## Escherichia coli K-12 proteome after late addition of 0.95 mM glyphosate

Glyphosate is a herbicide that inhibits EPSP synthase, blocking synthesis of tyrosine, phenylalanine and tryptophan in plants and many bacteria. Here 0.95 mM glyphosate was added to E. coli K-12 MG1655 cultures in glucose minimal medium after 4 hours of growth, and cells were harvested at 9 hours. Whole-cell proteins were compared with vehicle-treated controls.

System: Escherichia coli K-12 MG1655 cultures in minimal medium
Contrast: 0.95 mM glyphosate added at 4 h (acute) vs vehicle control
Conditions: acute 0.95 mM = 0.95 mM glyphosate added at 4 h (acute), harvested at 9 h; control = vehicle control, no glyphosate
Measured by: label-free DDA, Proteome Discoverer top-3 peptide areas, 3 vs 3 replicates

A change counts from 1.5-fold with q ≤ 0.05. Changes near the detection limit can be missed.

Of 696 proteins tested, 55 were higher and 13 lower in “acute 0.95 mM” than in “control”.

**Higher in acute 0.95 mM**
tyrA  6.8x, 3/3 agree
trpGD  4.3x, 3/3 agree
trpC  4x, 3/3 agree
modA  3.6x, 3/3 agree
nuoG  3.6x, 3/3 agree
deoD  3.3x, 3/3 agree
rpiB  3.3x, 3/3 agree
trpE  3.2x, 3/3 agree
yqjH  3x, 3/3 agree
aroF  3x, 3/3 agree
sthA  2.8x, 3/3 agree
katE  2.8x, 3/3 agree
trpA  2.6x, 3/3 agree
yeaD  2.6x, 3/3 agree
mak  2.5x, 3/3 agree
acnB  2.5x, 3/3 agree
mdh  2.4x, 3/3 agree
trpB  2.4x, 3/3 agree
cysN  2.3x, 3/3 agree
rplP  2.3x, 3/3 agree
feoB  2.2x, 3/3 agree
asnA  2.2x, 3/3 agree
cysI  2.1x, 3/3 agree
tpx  2x, 3/3 agree
can  2x, 3/3 agree
rbsB  2x, 3/3 agree
yigI  2x, 3/3 agree
pepQ  2x, 3/3 agree
gshB  1.9x, 3/3 agree
nikA  1.9x, 3/3 agree
rdgC  1.9x, 3/3 agree
aspC  1.8x, 3/3 agree
entB  1.8x, 3/3 agree
trhP  1.8x, 3/3 agree
wzzB  1.7x, 3/3 agree
panB  1.7x, 3/3 agree
gltA  1.7x, 3/3 agree
gcvT  1.7x, 3/3 agree
deaD  1.7x, 3/3 agree
udp  1.7x, 3/3 agree
yejK  1.7x, 3/3 agree
hisA  1.7x, 3/3 agree
acnA  1.7x, 3/3 agree
btuE  1.7x, 3/3 agree
pepB  1.6x, 3/3 agree
ppa  1.6x, 3/3 agree
yfcZ  1.6x, 3/3 agree
hchA  1.6x, 3/3 agree
pckA  1.6x, 3/3 agree
dapA  1.6x, 3/3 agree
grcA  1.6x, 3/3 agree
guaB  1.5x, 3/3 agree
lysU  1.5x, 3/3 agree
argS  1.5x, 3/3 agree
polA  1.5x, 3/3 agree

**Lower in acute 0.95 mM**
btsT  2.4x, 3/3 agree
argA  2.1x, 3/3 agree
htpX  1.9x, 3/3 agree
adiC  1.9x, 3/3 agree
gss  1.8x, 3/3 agree
manZ  1.7x, 3/3 agree
rodZ  1.6x, 3/3 agree
ndh  1.6x, 3/3 agree
metK  1.6x, 3/3 agree
ygiW  1.6x, 3/3 agree
slp  1.6x, 3/3 agree
adhE  1.6x, 3/3 agree
ihfB  1.5x, 3/3 agree

The aromatic amino acid pathway responds most clearly: TyrA, AroF and the tryptophan enzymes TrpGD, TrpC, TrpE, TrpA and TrpB are all raised. Sulfate-assimilation enzymes CysN and CysI and the citric acid cycle enzymes AcnB and Mdh also increase. The fermentative enzyme AdhE and the pyruvate transporter BtsT are lower.